# Plasmodium falciparum PF3D7_1323100 (60S ribosomal protein L6, putative) [Q8IE85]

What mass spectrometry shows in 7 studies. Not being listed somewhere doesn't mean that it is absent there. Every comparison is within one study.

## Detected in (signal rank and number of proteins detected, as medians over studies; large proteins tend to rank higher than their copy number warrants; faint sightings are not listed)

cultured cells | rank 59 of 3800 (2 studies, 30 to 88)
gametocytes | rank 87 of 4300 (1 study)
asexual blood stage (Plasmodium falciparum with Homo sapiens) | rank 130 of 5900 (1 study)
cultured cells (Plasmodium falciparum with Homo sapiens) | rank 110 of 2500 (1 study)
stage V gametocytes | rank 250 of 2300 (1 study)

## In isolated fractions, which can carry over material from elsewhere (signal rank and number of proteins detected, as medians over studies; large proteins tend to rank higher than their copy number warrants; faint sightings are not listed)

gametocytes, 35-45% sucrose fraction | rank 370 of 1700 (1 study)
gametocytes, 45-60% sucrose fraction | rank 510 of 1700 (1 study)

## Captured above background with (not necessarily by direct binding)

GFP-trap pull-downs from nuclear extract of mixed-stage asexual Plasmodium falciparum 3D7 parasites | PF3D7_0306100-GFP pull-down vs control beads | 2.1× (n=4)